== NCDN – Neurochondrin, Cavia porcellus ==

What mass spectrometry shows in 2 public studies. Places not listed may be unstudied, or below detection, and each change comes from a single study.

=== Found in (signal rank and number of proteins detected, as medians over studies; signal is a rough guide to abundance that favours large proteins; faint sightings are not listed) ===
- cochlea | no. 530 of 1300 (1 study)
- retina | no. 1800 of 6600 (1 study)
- sclera | no. 3600 of 6100 (1 study)